# CTHT_0048730 – 26S proteasome regulatory subunit rpn9-like protein, Chaetomium thermophilum [G0SB34]

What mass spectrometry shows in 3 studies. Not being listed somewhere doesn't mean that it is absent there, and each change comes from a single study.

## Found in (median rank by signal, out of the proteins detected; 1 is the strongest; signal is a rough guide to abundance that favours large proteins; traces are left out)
- cultured cells; #890 of 5000 (1 study)
- mycelium; #1000 of 3700 (1 study)

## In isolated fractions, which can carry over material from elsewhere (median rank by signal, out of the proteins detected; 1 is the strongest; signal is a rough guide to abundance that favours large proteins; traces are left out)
- cultured cells, high-molecular-weight SEC fractions; #240 of 3000 (1 study)